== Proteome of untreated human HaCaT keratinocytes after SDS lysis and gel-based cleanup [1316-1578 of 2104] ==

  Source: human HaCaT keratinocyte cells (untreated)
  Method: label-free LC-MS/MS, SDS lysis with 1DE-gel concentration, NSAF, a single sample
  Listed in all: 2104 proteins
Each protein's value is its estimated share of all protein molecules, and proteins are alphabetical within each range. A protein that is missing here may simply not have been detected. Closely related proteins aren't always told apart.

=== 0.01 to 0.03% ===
  A0A087WTS8 – Heat shock 70 kDa protein 4 (A0A087WTS8_HUMAN)
  A0A087WV29 – RNA cytidine acetyltransferase (A0A087WV29_HUMAN)
  A0A0D9SGK2 – Protein tyrosine phosphatase type IVA 1 (A0A0D9SGK2_HUMAN)
  A0A1W2PPZ5 – Transcription elongation factor (A0A1W2PPZ5_HUMAN)
  ACADS
  ACOT8
  ACSF3
  ACTR1A
  AFG3L2
  AKR1C2
  ALDH6A1
  AP2M1
  APOL2
  ARHGAP1
  ATIC
  ATP2A1
  ATP6V1A
  ATP6V1B2
  B0QYW5 – Peroxisomal membrane protein PMP34 (B0QYW5_HUMAN)
  BCLAF1
  BLMH
  CACYBP
  CAND1
  CCT6B
  CDC37
  CDC5L
  CDC73
  CLTC
  COPE
  COPS2
  CTTN
  CYRIB
  DCD
  DDB1
  DES
  DNAJA3
  DNAJC11
  DNAJC8
  DRG1
  DSG3
  ECHDC1
  ECHDC3
  EIF3E
  EIF4H
  EIF5
  ERMP1
  EXOSC3
  F3
  FARSA
  FSCN3
  FXR1
  GALE
  GBA1
  GLRX5
  GLYR1
  GNL3
  GOSR2
  GOT1
  GSTZ1
  GTF2F2
  GUK1
  H0Y3V8 – Sphingosine-1-phosphate lyase 1 (Fragment) (H0Y3V8_HUMAN)
  HTRA2
  IGLL5
  IMP4
  J3KS45 – Calcium load-activated calcium channel (Fragment) (J3KS45_HUMAN)
  JUNB
  KRT26
  LAD1
  LBR
  LETM1
  LPCAT2
  LPCAT3
  LRRC47
  LSM6
  MAIP1
  MBLAC2
  MBOAT7
  MCCC2
  MMAB
  MOGS
  MRPL20
  MRPL3
  MRPL32
  MRPL45
  MRPS26
  MYADM
  MYBBP1A
  MYO1B
  NARS2
  NCCRP1
  NCOA5
  NDUFA11
  NGDN
  NLN
  NOL7
  NPM3
  NUCB1
  NUDT19
  NUP155
  NUP98
  NXF1
  OGDH
  PCBP3
  PCK1
  PCNA
  PDHX
  PES1
  PIP
  PNPT1
  PPOX
  PRAF2
  PSMD2
  PSMD3
  PSMD5
  PSPC1
  PTCD3
  PTGR3
  PURB
  PYCR1
  Q8IWY7 – Tau-tubulin kinase (Q8IWY7_HUMAN)
  RBM25
  RDH13
  RDH14
  RHOJ
  RHOT2
  RO60
  RPLP1
  RSL24D1
  RTN4
  SCCPDH
  SEPTIN14
  SEPTIN6
  SEPTIN8
  SF3A2
  SF3B1
  SF3B3
  SF3B4
  SLC25A15
  SMARCD2
  SND1
  SRSF5
  STX12
  STX7
  TAF15
  TARS1
  TM9SF4
  TMEM214
  TMEM41A
  TMEM41B
  TUBB1
  UBE2M
  UCHL3
  UGT1A6
  USP39
  UTP15
  VAMP7
  VPS26A

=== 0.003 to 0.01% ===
  A0A087WTB8 – Ubiquitin carboxyl-terminal hydrolase (A0A087WTB8_HUMAN)
  A0A0C4DGT4 – Lysophospholipid acyltransferase LPCAT4 (A0A0C4DGT4_HUMAN)
  A0A804HJ09 – Desmoglein-2 (Fragment) (A0A804HJ09_HUMAN)
  ADAR
  ADH5
  AHSA1
  APOBEC3C
  ATP2A3
  AUH
  B3KXD6 – Pescadillo homolog (B3KXD6_HUMAN)
  BCKDHA
  C8orf82
  CARS2
  CCDC51
  CD70
  CD81
  CEBPB
  CMPK1
  CTBP2
  CTNNA2
  CTSA
  DDX1
  DDX56
  DIMT1
  DNAJA2
  DNAJB6
  DNAJC5
  ESRP1
  FAM83H
  FARSB
  GET3
  GLO1
  GNPDA1
  H0YC42 – Tumor protein D52
  HEXA
  HSPA4
  IGF2BP2
  IL18
  ITGA2
  ITPRIP
  KRT35
  KTN1
  LAMB3
  LAMP1
  LTA4H
  LUC7L3
  MAPRE1
  MARCKS
  MCAT
  MCM7
  MRE11
  MTA3
  MVP
  NCSTN
  NDUFAF4
  NIBAN2
  NOC2L
  NOL11
  NUP107
  OAT
  OLA1
  OVCA2
  OXCT1
  PAFAH1B1
  PEDS1
  PIGK
  PKLR
  PLEC
  POR
  PPAN
  PUF60
  QARS1
  RPRD1A
  RRAGC
  RRP1
  RRP8
  SARS1
  SCARB2
  SCD
  SEC62
  SF3A1
  SIRT3
  SLC16A3
  SLC27A2
  SLC27A3
  SLC7A1
  SPRYD7
  SRSF11
  ST13P5
  STIM1
  STING1
  STRAP
  SURF1
  SURF6
  TFG
  THOC6
  THRAP3
  TIMM10
  TIMM23
  TOR2A
  TWF1
  TYMP
  UBQLN2
  UPP1
  VPS35